Ubiquitin-like protein 5 (UBL5) in Homo sapiens (entries 1 to 205 of 615)

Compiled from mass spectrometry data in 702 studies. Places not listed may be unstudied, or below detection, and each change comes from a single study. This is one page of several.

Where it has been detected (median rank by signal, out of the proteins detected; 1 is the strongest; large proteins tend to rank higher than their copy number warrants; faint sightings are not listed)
  Merkel cell carcinoma xenograft tumor (Homo sapiens with Mus musculus); #250 of 11000 (1 study)
  hematopoietic stem cells; #200 of 3500 (1 study)
  IMR-90 cells; #290 of 7500 (1 study)
  iPSC-derived dopaminergic neurons; #490 of 8800 (1 study)
  double-positive cells; #410 of 5800 (1 study)
  neurons; #420 of 5800 (1 study)
  telencephalic organoids; #440 of 5900 (1 study)
  SK-MEL-147 cells; #530 of 8000 (1 study)
  NCI-H1975 cells; #720 of 7900 (1 study)
  SK-MEL-2 cells; #660 of 6600 (1 study)
  MFM223 and MDA-MB-231 cells; #720 of 6900 (1 study)
  stem cell-derived islets; #610 of 4700 (1 study)
  BLM cells; #800 of 7700 (1 study)
  PANC-1 and stellate cell co-culture; #440 of 2200 (1 study)
  OVSAHO cells; #670 of 5000 (1 study)
  leukemic stem/progenitor cells; #880 of 7800 (1 study)
  HEL cells; #760 of 5500 (1 study)
  skin organoid epidermis; #870 of 7100 (1 study)
  mobilized peripheral blood CD34+ cells; #980 of 8300 (1 study)
  neural progenitor cells; #930 of 7300 (3 studies, 590 to 2100)
  UT-7 cells; #840 of 5900 (1 study)
  medulloblastoma tumor; #1000 of 8300 (1 study)
  NCI-H23 cells; #850 of 5400 (2 studies, 740 to 960)
  MD55A3 cells; #1000 of 7700 (1 study)
  lymphoma cell lines; #1200 of 9100 (1 study)
  CD4+ CAR-T cells; #890 of 5100 (1 study)
  trophectoderm-like cells; #1200 of 8600 (1 study)
  imBMEP-A cells; #760 of 3500 (1 study)
  CD8+ CAR-T cells; #1100 of 6400 (1 study)
  OPM-2 cells; #1300 of 8100 (1 study)
  blood outgrowth endothelial cells; #1300 of 8300 (1 study)
  A2780 cells; #1300 of 7300 (3 studies, 970 to 1600)
  PC-3 cells; #1200 of 7200 (6 studies, 480 to 2000)
  OCI cells; #810 of 2900 (1 study)
  AGS cells; #1100 of 5300 (3 studies, 930 to 1200)
  Huh7 xenograft tumor (Homo sapiens with Mus musculus); #1000 of 4400 (1 study)
  pluripotent stem cells; #1200 of 5600 (1 study)
  THP-1 cells; #1200 of 6100 (10 studies, middle half 880 to 2700)
  LPS141 cells; #1300 of 6600 (1 study)
  EOL-1 cells; #1200 of 5900 (1 study)
  AMO-1 cells; #830 of 2600 (1 study)
  LX-2 cells; #1400 of 7300 (2 studies, 1300 to 1500)
  A431 cells; #1500 of 8000 (2 studies, 1100 to 1800)
  AC16 cells; #1400 of 6500 (2 studies, 620 to 2100)
  LUHMES cells; #1200 of 4700 (2 studies, 1100 to 1300)
  CD4+ T cells; #1600 of 7700 (3 studies, 1200 to 2700)
  lung endothelial cells; #1600 of 8500 (1 study)
  skeletal muscle; #980 of 3000 (5 studies, 740 to 2300)
  iPSC-derived midbrain dopaminergic neurons; #1500 of 6800 (2 studies, 720 to 2200)
  brain endothelial cells; #1700 of 8500 (1 study)
  THP-1 macrophages; #1400 of 5500 (5 studies, 990 to 2200)
  MM6 cells; #1400 of 5900 (1 study)
  stratum corneum; #1100 of 3500 (1 study)
  coronary artery endothelial cells; #1300 of 4800 (1 study)
  SW1463 cells; #1700 of 8600 (1 study)
  colon; #1400 of 5600 (2 studies, 1000 to 1800)
  SH-SY5Y cells; #1600 of 7300 (12 studies, middle half 1400 to 2500)
  NIH:OVCAR-3 cells; #1300 of 4900 (1 study)
  lung adenocarcinoma cells; #1600 of 7100 (2 studies, 1300 to 1900)
  neutrophils; #1200 of 3800 (2 studies, 970 to 1400)
  cholangiocytes; #1700 of 7500 (1 study)
  aortic endothelial cells; #1800 of 8600 (1 study)
  SK-N-BE(2)-C cells; #1300 of 4700 (1 study)
  cardiac endothelial cells; #1800 of 8400 (1 study)
  PLB-985 cells; #1500 of 5900 (1 study)
  H1792 cells; #1100 of 2900 (1 study)
  colon cancer cells; #1600 of 6100 (1 study)
  KMS-34 cells; #1400 of 4700 (1 study)
  prostate cancer cells; #1700 of 7100 (3 studies, 530 to 3000)
  PL-21 cells; #1600 of 5700 (1 study)
  HEK293 cells; #1700 of 6800 (34 studies, middle half 1100 to 2500)
  DU145 cells; #1700 of 6200 (2 studies, 780 to 2600)
  QBI-293 cells; #1800 of 7000 (1 study)
  RKO cells; #1800 of 7000 (5 studies, 540 to 3700)
  cerebral organoids; #1800 of 6800 (4 studies, 1200 to 4600)
  SK-OV-3 cells; #1500 of 4800 (3 studies, 1100 to 2200)
  interventricular septum; #1600 of 5400 (1 study)
  HMEC-1 cells; #1300 of 3300 (1 study)
  NB4 cells; #1600 of 4900 (2 studies, 1000 to 2100)
  SW620 cells; #1800 of 6700 (4 studies, 1700 to 2700)
  Jurkat cells; #1800 of 6500 (15 studies, middle half 990 to 2600)
  luminal progenitor cells; #1700 of 5800 (1 study)
  glioblastoma cells; #1900 of 7200 (3 studies, 1400 to 6400)
  kidney endothelial cells; #2100 of 8500 (1 study)
  MM.1S cells; #1700 of 5900 (7 studies, 1000 to 3100)
  skin fibroblasts; #1500 of 4500 (5 studies, 940 to 2000)
  skin tumor; #1800 of 6500 (1 study)
  melanoma cells; #1800 of 6100 (2 studies, 1600 to 2000)
  MCF-7 cells; #1800 of 6400 (19 studies, middle half 1600 to 3200)
  podocytes; #1200 of 2900 (1 study)
  Panc-1 cells; #1900 of 6600 (5 studies, 470 to 2300)
  liver endothelial cells; #2100 of 8400 (1 study)
  LP-1 cells; #2100 of 8100 (1 study)
  HPNE cells; #1600 of 4900 (1 study)
  Mono-Mac-6 cells; #1800 of 6000 (1 study)
  astrocytes; #1500 of 4000 (3 studies, 1200 to 3000)
  pancreatic stellate cells; #1200 of 2600 (2 studies, 330 to 2100)
  OMM2.5 cells; #1400 of 3400 (1 study)
  143B cells; #1600 of 4500 (1 study)
  SNU-387 cells; #1900 of 6300 (2 studies, 1200 to 2600)
  1321N1 cells; #2500 of 11000 (1 study)
  HFF-1 cells; #1900 of 6500 (2 studies, 1100 to 2800)
  KG-1a cells; #1900 of 6000 (1 study)
  OCI-AML5 cells; #1900 of 5900 (1 study)
  IGROV1 cells; #1800 of 5200 (1 study)
  patient-derived glioblastoma cells; #1600 of 4100 (1 study)
  KM12C cells; #2000 of 6800 (1 study)
  RCC4 cells; #2000 of 6300 (1 study)
  Ewing sarcoma cells; #2100 of 7300 (1 study)
  RS4;11 cells; #1900 of 5800 (1 study)
  ML-2 cells; #1900 of 5800 (1 study)
  Kasumi-1 cells; #1700 of 4500 (3 studies, 1600 to 1800)
  GSC456 glioblastoma stem cells; #2100 of 7000 (1 study)
  H1299 cells; #1900 of 5900 (2 studies, 1500 to 2300)
  HaCaT cells (Homo sapiens with Human alphaherpesvirus 1); #1900 of 5800 (1 study)
  A549-ACE2 cells; #1800 of 5400 (2 studies, 1700 to 2000)
  ES-2 cells; #1700 of 4800 (1 study)
  MO3.13 cells; #1000 of 1600 (1 study)
  NCI-H2030 cells; #1900 of 5600 (2 studies, 1200 to 2700)
  EBC-1 cells; #2100 of 7100 (1 study)
  medulloblastoma; #2200 of 7700 (2 studies, 990 to 3500)
  JHOC-5 cells; #2100 of 6900 (2 studies, 2100 to 2200)
  SF188 cells; #1400 of 2800 (1 study)
  CaOV3 cells; #1800 of 5000 (1 study)
  ovarian tumor; #2300 of 8100 (2 studies, 1600 to 3100)
  HEK293 Flp-In cells; #2400 of 8400 (1 study)
  tear fluid; #1300 of 2400 (3 studies, 920 to 1700)
  microglia; #2200 of 7200 (1 study)
  head and neck squamous cell carcinoma tumor; #2500 of 9200 (1 study)
  U937 cells; #2000 of 5800 (5 studies, 1300 to 3400)
  MCF10A cells; #2200 of 6800 (6 studies, 1400 to 4500)
  HL-60 cells; #2000 of 5700 (3 studies, 540 to 3000)
  heart; #1700 of 4300 (2 studies, 1500 to 2000)
  SK-MEL-239 cells; #1800 of 4700 (1 study)
  SK-N-BE(2) cells; #2200 of 6600 (2 studies, 630 to 3700)
  MDA-MB-231 cells; #1900 of 4900 (25 studies, middle half 1600 to 2800)
  induced pluripotent stem cells; #2300 of 7700 (12 studies, middle half 1700 to 3300)
  HAP1 cells; #2300 of 7100 (9 studies, middle half 1800 to 4000)
  skin; #1900 of 5200 (3 studies, 1600 to 3400)
  endothelial colony forming cells; #2400 of 8300 (1 study)
  cultured cancer cells; #2400 of 8300 (1 study)
  low-grade serous ovarian carcinoma cell lines; #2000 of 5500 (1 study)
  SKM-1 cells; #2100 of 6000 (1 study)
  A549-ACE2 cells (Homo sapiens with Severe acute respiratory syndrome-related coronavirus); #2000 of 5700 (1 study)
  SUP-T1 cells; #1500 of 3100 (1 study)
  AC16 cells (Homo sapiens with Severe acute respiratory syndrome coronavirus 2); #1800 of 4400 (1 study)
  brain organoids (Homo sapiens with Oropouche virus); #2000 of 5200 (1 study)
  MEG-01 cells; #2300 of 7300 (2 studies, 1900 to 2700)
  H460 cells; #2200 of 6500 (1 study)
  K562 cells; #2200 of 6500 (16 studies, middle half 1600 to 3300)
  embryoid bodies; #2300 of 7200 (1 study)
  C3A cells; #1600 of 3400 (1 study)
  esophagus; #2100 of 5800 (3 studies, 1100 to 2500)
  ME-1 cells; #2100 of 5800 (1 study)
  SK-N-SH cells (Homo sapiens with Severe acute respiratory syndrome coronavirus 2); #1900 of 4600 (1 study)
  HaCaT cells; #2100 of 5800 (5 studies, 1600 to 3400)
  skeletal muscle fibers; #1300 of 2300 (2 studies, 1200 to 1400)
  mesenchymal stem cells; #2300 of 7200 (2 studies, 1700 to 3000)
  colon submucosa/wall; #1500 of 3000 (1 study)
  liver metastasis; #2300 of 7000 (1 study)
  SK-MEL-28 cells; #2900 of 11000 (1 study)
  LS174T cells; #1900 of 4700 (2 studies, 1700 to 2200)
  MOLM-13 cells; #2400 of 7600 (2 studies, 2400 to 2500)
  MIA PaCa-2 cells; #2000 of 5200 (7 studies, 880 to 2700)
  CD34+ hematopoietic stem/progenitor cells; #2300 of 7000 (1 study)
  fibroblasts; #2300 of 6800 (5 studies, 1300 to 4500)
  BJ-5ta cells; #2300 of 6400 (1 study)
  RPMI-8226 cells; #2200 of 6200 (2 studies, 2100 to 2400)
  B-ALL cells; #1200 of 1800 (1 study)
  OCI-AML3 cells; #2200 of 6000 (1 study)
  KG-1 cells; #2200 of 6000 (1 study)
  T cells; #1700 of 3500 (2 studies, 1500 to 1900)
  NCI-H292 cells; #2200 of 6000 (1 study)
  RD cells; #2500 of 7700 (2 studies, 2100 to 2900)
  SIG-M5 cells; #2200 of 5800 (1 study)
  SEM cells; #2600 of 8100 (1 study)
  BE(2)-C cells; #2100 of 5400 (2 studies, 2000 to 2300)
  HK-2 cells (Homo sapiens with Severe acute respiratory syndrome coronavirus 2); #1900 of 4300 (1 study)
  SW480 cells; #2500 of 7400 (6 studies, 1300 to 3600)
  H9 embryonic stem cells; #2000 of 4600 (1 study)
  MRC-5 cells (Homo sapiens with Simian adenovirus Y25 with Severe acute respiratory syndrome coronavirus 2); #2200 of 5900 (1 study)
  bone marrow plasma cells; #2100 of 4900 (2 studies, 930 to 3200)
  cardiac fibroblasts; #1900 of 3900 (1 study)
  choroid plexus organoids; #2300 of 6300 (1 study)
  U2OS cells; #2400 of 6600 (9 studies, middle half 2000 to 3200)
  DLD-1 cells; #2100 of 5200 (6 studies, 1200 to 2600)
  HUVEC; #2400 of 6500 (5 studies, 1500 to 3900)
  left ventricle; #2200 of 5600 (4 studies, 1600 to 2900)
  monocytes; #1600 of 3000 (1 study)
  MRC-5 cells; #2100 of 4700 (2 studies, 1800 to 2300)
  KURAMOCHI cells; #2100 of 5100 (1 study)
  keratinocytes; #1800 of 3700 (2 studies, 1700 to 1900)
  cervical squamous cell carcinoma cells; #2400 of 6300 (1 study)
  pericytes (Homo sapiens with Human immunodeficiency virus 1 with Severe acute respiratory syndrome coronavirus 2); #2400 of 6500 (1 study)
  A549-ACE2 cells (Homo sapiens with Severe acute respiratory syndrome coronavirus 2); #2200 of 5400 (2 studies, 2200 to 2300)
  MV4-11 cells; #2500 of 6700 (5 studies, 830 to 3700)
  cancer cell lines; #2600 of 7300 (1 study)
  LNCaP cells; #2400 of 6300 (5 studies, 1500 to 3700)
  HT-29 cells; #2600 of 7500 (5 studies, 1900 to 3100)
  Ramos cells; #2000 of 4300 (2 studies, 1200 to 2800)
  293T cells (Homo sapiens with Severe acute respiratory syndrome coronavirus 2); #2700 of 7600 (1 study)
  induced regulatory T cells; #1800 of 3500 (1 study)
  ARPE-19 cells; #2500 of 6600 (2 studies, 1300 to 3700)
  Huh7 cells; #2700 of 7600 (7 studies, 1400 to 4400)
  HPB-ALL cells; #1700 of 3200 (1 study)